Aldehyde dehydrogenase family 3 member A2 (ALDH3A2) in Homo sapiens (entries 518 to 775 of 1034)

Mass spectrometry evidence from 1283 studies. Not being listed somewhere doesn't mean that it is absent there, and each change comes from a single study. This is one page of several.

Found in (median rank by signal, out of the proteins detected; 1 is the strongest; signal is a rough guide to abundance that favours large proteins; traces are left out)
- fibroblasts [rank 1900 of 5700 (6 studies, 610 to 3500)]
- breast cell lines [rank 1200 of 2300 (1 study)]
- MDA-MB-435 cells [rank 1200 of 2000 (1 study)]
- SW620 cells [rank 2100 of 6700 (4 studies, 1500 to 2400)]
- dermal microvascular endothelial cells [rank 2100 of 6700 (2 studies, 2000 to 2200)]
- mature scar [rank 970 of 1400 (1 study)]
- iPSC-derived midbrain dopaminergic neurons [rank 2100 of 6800 (2 studies, 2100 to 2200)]
- kidney organoids [rank 1600 of 3800 (2 studies, 1200 to 2000)]
- 143B cells [rank 1700 of 4500 (1 study)]
- teratoma [rank 1500 of 3400 (1 study)]
- SK-N-BE(2) cells [rank 2100 of 6600 (2 studies, 1900 to 2300)]
- pelvis bone marrow [rank 1900 of 5500 (1 study)]
- HEK293A cells [rank 1700 of 4400 (1 study)]
- LP-1 cells [rank 2400 of 8100 (1 study)]
- SH-SY5Y cells [rank 2300 of 7500 (13 studies, middle half 1800 to 2500)]
- Ramos cells [rank 1800 of 4500 (5 studies, 1300 to 2400)]
- gingiva [rank 1000 of 1400 (1 study)]
- neutrophils [rank 1500 of 3100 (4 studies, 910 to 2000)]
- bone marrow plasma cells [rank 1900 of 4900 (2 studies, 39 to 3700)]
- SW48 cells [rank 1500 of 3400 (1 study)]
- HPDE cells [rank 1300 of 2500 (1 study)]
- endothelial colony forming cells [rank 2400 of 8300 (1 study)]
- bone marrow mesenchymal stem cells [rank 2000 of 5500 (2 studies, 1900 to 2100)]
- SCC-25 cells [rank 1500 of 3300 (1 study)]
- SW480 and SW620 cells [rank 1600 of 3700 (1 study)]
- hESC-derived organoids [rank 2300 of 7200 (1 study)]
- RD cells (Homo sapiens with Enterovirus A71) [rank 1400 of 2600 (1 study)]
- myotubes [rank 1600 of 3700 (2 studies)]
- skin fibroblasts [rank 1800 of 4300 (8 studies, middle half 1400 to 2400)]
- SW1990 cells [rank 2300 of 7000 (1 study)]
- frontal lobe [rank 1500 of 3000 (1 study)]
- U2OS cells [rank 2100 of 5900 (16 studies, middle half 1900 to 2700)]
- brainstem [rank 1700 of 4000 (1 study)]
- Burkitt lymphoma tumor [rank 1900 of 4900 (1 study)]
- KMS-34 cells [rank 1900 of 4700 (1 study)]
- leukemic stem/progenitor cells [rank 2500 of 7800 (1 study)]
- iPSC-derived microglia [rank 2300 of 6700 (2 studies, 1800 to 2800)]
- pancreatic islets [rank 1900 of 4700 (3 studies, 550 to 2000)]
- hippocampus [rank 1900 of 4800 (3 studies, 1900 to 2200)]
- GAMG cells [rank 2300 of 7000 (2 studies, 2100 to 2600)]
- LUHMES cells [rank 1900 of 4700 (2 studies, 1700 to 2200)]
- RPE1 cells [rank 1900 of 4600 (3 studies, 1400 to 2900)]
- LM3 cells [rank 2000 of 5300 (1 study)]
- cerebellum [rank 1700 of 3700 (5 studies, 89 to 2300)]
- HCT-15 cells [rank 2200 of 5900 (2 studies, 1200 to 3200)]
- SK-BR-3 cells [rank 2100 of 5600 (3 studies, 2000 to 4000)]
- SK-MEL-239 cells [rank 1900 of 4700 (1 study)]
- lymphoblastoid cells [rank 1700 of 3600 (2 studies, 1600 to 1800)]
- sperm [rank 2000 of 5000 (4 studies, 1300 to 2500)]
- MDA-MB-231-LM2 cells [rank 2100 of 5600 (1 study)]
- HFF-1 cells [rank 2400 of 7200 (2 studies, 2400 to 2500)]
- urinary bladder [rank 1900 of 4600 (1 study)]
- MOLM-13 cells [rank 2200 of 5800 (3 studies, 1900 to 3400)]
- SK-N-BE(2) cells (Homo sapiens with Human alphaherpesvirus 3) [rank 2100 of 5600 (1 study)]
- placenta barrier model [rank 2400 of 7000 (1 study)]
- giant cell tumor of bone cells [rank 2400 of 7000 (1 study)]
- Panc-1 cells [rank 2300 of 6600 (5 studies, 1400 to 3500)]
- aortic smooth muscle cells [rank 2100 of 5300 (1 study)]
- osteoblasts [rank 2400 of 7100 (1 study)]
- fibroblastic foci [rank 1500 of 2700 (1 study)]
- Calu-3 cells [rank 2500 of 7400 (2 studies, 1400 to 3600)]
- HMC3 cells [rank 2600 of 8100 (2 studies, 2500 to 2700)]
- SNU-423 cells [rank 2400 of 6600 (1 study)]
- chronic lymphocytic leukemia cells [rank 1800 of 3800 (3 studies, 1200 to 1800)]
- RKO cells [rank 2300 of 5900 (7 studies, 1800 to 2800)]
- mesenchymal stem cells [rank 2300 of 6300 (3 studies, 640 to 4200)]
- 2102Ep cells [rank 1700 of 3200 (1 study)]
- appendix [rank 1300 of 2000 (1 study)]
- pancreatic stellate cells [rank 1900 of 4200 (1 study)]
- brainstem organoids [rank 1600 of 3000 (1 study)]
- monocytes [rank 1600 of 2900 (4 studies, 850 to 2500)]
- SKM-1 cells [rank 2300 of 6000 (1 study)]
- NALM-6 cells [rank 2700 of 8100 (1 study)]
- foreskin fibroblasts [rank 2100 of 5100 (2 studies, 1700 to 2600)]
- gingival crevicular fluid (Homo sapiens with microbial community) [rank 1500 of 2500 (1 study)]
- LN-18 cells [rank 1400 of 2300 (1 study)]
- circulating osteoprogenitor cells [rank 1600 of 2900 (1 study)]
- JJN-3 cells [rank 2800 of 8400 (1 study)]
- CA1 region of hippocampus [rank 2200 of 5300 (1 study)]
- Jurkat cells [rank 2500 of 7000 (10 studies, middle half 2200 to 3500)]
- ERα-CALUX cells [rank 2100 of 4700 (1 study)]
- cancer-associated fibroblasts [rank 2500 of 6700 (2 studies, 2200 to 2800)]
- UMRC-2 cells [rank 1500 of 2400 (1 study)]
- MNT-1 cells [rank 2300 of 5800 (2 studies, 1500 to 3100)]
- pancreatic stroma [rank 2200 of 5300 (1 study)]
- RD cells [rank 2700 of 7700 (2 studies, 2600 to 2700)]
- microglia [rank 2600 of 7200 (1 study)]
- NCI-H929 cells [rank 2800 of 8500 (1 study)]
- N/TERT keratinocytes [rank 2100 of 4700 (1 study)]
- placental villi [rank 1700 of 3200 (1 study)]
- entorhinal cortex [rank 2100 of 4800 (1 study)]
- 1411H cells [rank 1400 of 2100 (1 study)]
- CD4+ T cells [rank 2700 of 7700 (2 studies, 1200 to 4200)]
- medulla oblongata [rank 1700 of 2900 (1 study)]
- MV4-11 cells [rank 2500 of 6700 (5 studies, 2200 to 3400)]
- CD4+CCR6+ T cells [rank 2200 of 5000 (1 study)]
- regulatory T cells [rank 1700 of 3100 (1 study)]
- iPSC-derived endothelial cells [rank 2500 of 6700 (1 study)]
- brain microvascular endothelial cells [rank 2200 of 4900 (5 studies, 1300 to 2400)]
- AC16 cells [rank 2500 of 6500 (2 studies, 2000 to 3000)]
- iPSC-derived myoblasts [rank 2400 of 5700 (1 study)]
- skin-derived mast cells [rank 2000 of 4100 (1 study)]
- premotor cortex [rank 1900 of 3700 (1 study)]
- DKFZ-BT40 cells [rank 2400 of 5600 (1 study)]
- JSQ-3 cells [rank 1800 of 3300 (1 study)]
- MM6 cells [rank 2400 of 5900 (1 study)]
- trophoblast stem cells [rank 2300 of 5200 (2 studies, 2100 to 2500)]
- head and neck squamous cell carcinoma tumor [rank 3000 of 9200 (1 study)]
- CD34+ hematopoietic stem/progenitor cells [rank 2700 of 7000 (1 study)]
- colon submucosa/wall [rank 1800 of 3000 (1 study)]
- Mono-Mac-6 cells [rank 2500 of 6000 (1 study)]
- ovarian clear cell carcinoma cells [rank 2500 of 6100 (1 study)]
- hTERT RPE-1 cells [rank 2700 of 7100 (3 studies, 1500 to 3700)]
- SQ20B cells [rank 1800 of 3200 (1 study)]
- OCI-AML2 cells [rank 2300 of 5200 (2 studies, 1900 to 2800)]
- pluripotent stem cell-derived neurons [rank 2100 of 4100 (1 study)]
- urine [rank 1500 of 2300 (1 study)]
- SGBS preadipocytes [rank 1700 of 2600 (1 study)]
- epithelial cells [rank 1700 of 2900 (1 study)]
- CD4+ CAR-T cells [rank 2300 of 5100 (1 study)]
- T2 cells [rank 2300 of 4700 (1 study)]
- stem cell-derived islets [rank 2300 of 4700 (1 study)]
- RERF-LC-KJ cells [rank 1900 of 3300 (1 study)]
- rectal cancer [rank 2100 of 4000 (1 study)]
- LN-229 cells [rank 1800 of 2900 (1 study)]
- UPMD2 cells [rank 1900 of 3200 (1 study)]
- EOL-1 cells [rank 2600 of 5900 (1 study)]
- THP-1 cells [rank 2700 of 5900 (10 studies, middle half 2500 to 2800)]
- perirhinal cortex [rank 2400 of 4900 (1 study)]
- PLB-985 cells [rank 2700 of 5900 (1 study)]
- lymphoma cell lines [rank 3300 of 9100 (1 study)]
- H1792 cells [rank 1900 of 2900 (1 study)]
- Huh7 xenograft tumor (Homo sapiens with Mus musculus) [rank 2300 of 4400 (1 study)]
- acute myeloid leukemia cells [rank 2300 of 4300 (1 study)]
- OCI-AML3 cells [rank 2500 of 5100 (2 studies, 2100 to 2900)]
- CD8+ CAR-T cells [rank 2800 of 6400 (1 study)]
- NCI-H1650 cells [rank 2000 of 3300 (1 study)]
- cardiac fibroblasts [rank 2000 of 3200 (2 studies, 1600 to 2400)]
- frontal cortex [rank 2600 of 5500 (2 studies, 2100 to 3200)]
- HFFF-TERT fibroblasts [rank 3000 of 6900 (2 studies, 2700 to 3200)]
- blood neutrophils [rank 2200 of 3900 (6 studies, 650 to 2400)]
- MelJuSo cells [rank 2500 of 5000 (2 studies, 1300 to 3800)]
- ABC-1 cells [rank 2100 of 3300 (1 study)]
- OPM-2 cells [rank 3200 of 8100 (1 study)]
- dermal lymphatic endothelial cells [rank 2400 of 4600 (1 study)]
- MM.1S cells [rank 2800 of 5900 (7 studies, 440 to 4800)]
- ES-2 cells [rank 2500 of 4800 (1 study)]
- conventional CD4+ T cells [rank 2000 of 3000 (1 study)]
- HFF-1 cells (Homo sapiens with Human betaherpesvirus 5) [rank 2600 of 5100 (1 study)]
- parietal cortex [rank 2200 of 3700 (1 study)]
- motor cortex [rank 2000 of 3000 (1 study)]
- pancreatic ductal adenocarcinoma xenograft (Homo sapiens with Mus musculus) [rank 2000 of 2800 (1 study)]
- THP-1 cells (Homo sapiens with Semliki Forest virus) [rank 2600 of 4900 (1 study)]
- coronary artery smooth muscle cells [rank 2200 of 3600 (2 studies, 1800 to 2600)]
- T cells [rank 2700 of 5100 (3 studies, 2500 to 3100)]
- feces (microbial community with Homo sapiens) [rank 2000 of 3000 (1 study)]
- RPMI-8226 cells [rank 2900 of 6200 (2 studies, 2900 to 3000)]
- BLM cells [rank 3300 of 7700 (1 study)]
- SIG-M5 cells [rank 2900 of 5800 (1 study)]
- 451Lu cells [rank 2400 of 4000 (1 study)]
- SEM cells [rank 3400 of 8100 (1 study)]
- HFFF-TERT fibroblasts (Homo sapiens with Vaccinia virus) [rank 3200 of 6900 (2 studies, 3000 to 3400)]
- H1975 cells [rank 2100 of 3000 (1 study)]
- EGI-1 cells [rank 2900 of 5800 (1 study)]
- bone marrow mesenchymal progenitor cells [rank 2300 of 3500 (1 study)]
- middle temporal gyrus [rank 2200 of 3200 (1 study)]
- low-grade serous ovarian cancer cells [rank 2300 of 3400 (1 study)]
- low-grade serous ovarian carcinoma cell lines [rank 2900 of 5500 (1 study)]
- CD34+ bone marrow cells [rank 2500 of 4100 (1 study)]
- SD-1 cells [rank 3000 of 5700 (1 study)]
- Kasumi-1 cells [rank 2900 of 5200 (2 studies, 2300 to 3500)]
- naive T cells [rank 3000 of 5400 (1 study)]
- H9 embryonic stem cells [rank 2700 of 4600 (1 study)]
- 1BR3-hTERT cells [rank 3500 of 7400 (1 study)]
- SK-MEL-147 cells [rank 3600 of 8000 (1 study)]
- fibroblasts (Homo sapiens with Murine respirovirus) [rank 3500 of 7300 (1 study)]
- BT40 cells [rank 2800 of 4600 (1 study)]
- LX-2 cells [rank 3500 of 7300 (2 studies, 3100 to 3900)]
- kidney tubular epithelial cells [rank 4000 of 9200 (1 study)]
- umbilical vein endothelial cells [rank 3100 of 5600 (4 studies, 1900 to 3600)]
- K029A cells [rank 3300 of 6300 (1 study)]
- A1847 cells [rank 2800 of 4400 (1 study)]
- PL-21 cells [rank 3100 of 5700 (1 study)]
- QBI-293 cells [rank 3500 of 7000 (1 study)]
- blastocyst [rank 3200 of 5800 (1 study)]
- choroid plexus organoids [rank 3400 of 6300 (1 study)]
- BE(2)-C cells [rank 3700 of 7400 (1 study)]
- KG-1 cells [rank 3400 of 6000 (1 study)]
- THP-1 macrophages [rank 3200 of 5600 (4 studies, 2800 to 4900)]
- memory T cells [rank 3300 of 5500 (1 study)]
- OVCAR-8 cells [rank 3600 of 6300 (2 studies, 3200 to 4000)]
- OCI-AML5 cells [rank 3500 of 5900 (1 study)]
- mesangial cells [rank 3800 of 6800 (1 study)]
- AMO-1 cells [rank 3300 of 5300 (1 study)]
- SET-2 cells [rank 3500 of 5900 (1 study)]
- iPSC-derived macrophages [rank 3400 of 5300 (3 studies, 1800 to 6300)]
- tumor pericytes [rank 3500 of 5600 (1 study)]
- HPNE cells [rank 3300 of 4900 (1 study)]
- Ewing sarcoma cells [rank 4100 of 7300 (1 study)]
- TEX cells [rank 3900 of 6800 (1 study)]
- KG-1a cells [rank 3800 of 6000 (1 study)]
- MD55A3 cells [rank 4300 of 7700 (1 study)]
- MEG-01 cells [rank 4300 of 7300 (2 studies, 4000 to 4600)]
- JeKo-1 cells [rank 3800 of 5500 (1 study)]
- RS4;11 cells [rank 4000 of 5800 (1 study)]
- THP-1 macrophages (Homo sapiens with Vaccinia virus) [rank 4400 of 7200 (1 study)]
- KBM-7 cells [rank 4800 of 7500 (1 study)]
- K562 cells [rank 5700 of 8100 (1 study)]

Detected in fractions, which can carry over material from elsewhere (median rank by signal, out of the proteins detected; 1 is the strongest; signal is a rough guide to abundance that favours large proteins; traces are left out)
- RT4 cells, amyloid fraction [rank 4 of 1300 (1 study)]
- bone marrow, extracellular vesicles [rank 25 of 950 (1 study)]
- HEK293T cells, REEP5-positive ER membrane vesicles [rank 56 of 3700 (1 study)]
- skin, amyloid fibril extract [rank 41 of 1900 (1 study)]
- liver, microsomes [rank 64 of 3800 (1 study)]
- lung adenocarcinoma cell lines, membranes [rank 89 of 2200 (1 study)]
- adipocytes, extracellular vesicles [rank 70 of 920 (1 study)]
- retina, RIPA buffer extract [rank 210 of 4600 (1 study)]
- kidney tubulointerstitium, cellular fraction [rank 140 of 2000 (1 study)]
- retinal pigment epithelium, mitochondria-enriched fraction [rank 200 of 4100 (1 study)]
- liver, low-speed pellet [rank 210 of 3600 (1 study)]
- A549 cells, early endosomes (Homo sapiens with Influenza A virus) [rank 320 of 7400 (1 study)]
- lung, extracellular vesicles [rank 160 of 1800 (1 study)]
- HT-1197 cells, amyloid fraction [rank 160 of 1500 (1 study)]
- NCI-H358 cells in decellularized lung scaffold, extracellular matrix extract (Homo sapiens with Rattus norvegicus) [rank 220 of 3000 (1 study)]
- liver, RIPA-soluble fraction [rank 190 of 2200 (1 study)]
- A549 cells, late endosomes (Homo sapiens with Influenza A virus) [rank 370 of 7200 (1 study)]
- glomerulus, cellular fraction [rank 220 of 2300 (1 study)]
- gastric mucus, mucus [rank 160 of 970 (1 study)]
- HEK293F cells, microsomes [rank 300 of 3500 (1 study)]
- HCT116 cells, mitochondria [rank 270 of 2700 (1 study)]
- adipocytes, mitochondria [rank 240 of 2000 (1 study)]
- ascites, extracellular vesicles [rank 210 of 1500 (1 study)]
- induced pluripotent stem cells, mitochondria-enriched membranes [rank 320 of 3300 (1 study)]
- glioblastoma cells, mitochondria-associated membranes [rank 520 of 7500 (1 study)]
- HEK293T cells, microsomes [rank 500 of 6400 (1 study)]
- Ewing sarcoma xenograft tumors, plasma membrane (Homo sapiens with Mus musculus) [rank 270 of 1800 (1 study)]
- HEK293T cells, lysosomes [rank 330 of 2700 (1 study)]
- Kelly cells, plasma membrane [rank 370 of 3400 (1 study)]
- NB-EBC1 cells, plasma membrane [rank 480 of 5000 (1 study)]
- retina, lysis buffer extract [rank 460 of 4400 (1 study)]
- Caco-2 cells, membranes [rank 360 of 2600 (1 study)]
- PC-3 cells, membranes [rank 480 of 4600 (1 study)]
- HEK293T cells, SEC61b-positive ER membrane vesicles [rank 300 of 1700 (1 study)]
- brain microvessels, microvessels [rank 290 of 1600 (1 study)]
- ARPE-19 cells, late endosomes [rank 360 of 2400 (1 study)]
- breast adipose tissue, extracellular vesicles [rank 380 of 2300 (1 study)]
- NBL-S cells, plasma membrane [rank 560 of 4800 (1 study)]
- HCT116 cells, membranes [rank 460 of 3100 (2 studies, 360 to 560)]
- spinal cord, synaptoneurosomes [rank 660 of 5500 (1 study)]
- NCCIT cells, membranes [rank 520 of 3400 (1 study)]
- iPSC-derived cortical neurons, insoluble fraction [rank 510 of 3200 (1 study)]
- HEK293F cells, cytoplasm [rank 680 of 5700 (1 study)]
- HCT116 cells, nucleus [rank 590 of 3700 (2 studies, 430 to 750)]
- skin, cellular extract [rank 380 of 1500 (1 study)]
- SK-N-AS cells, plasma membrane [rank 660 of 4400 (1 study)]
- ARPE-19 cells, early endosomes [rank 520 of 2600 (1 study)]
- pancreatic cancer cell lines, nucleus [rank 560 of 2800 (1 study)]
- rhabdomyosarcoma cells, membranes [rank 700 of 4500 (1 study)]
- hippocampus, RIPA buffer extract [rank 690 of 4200 (1 study)]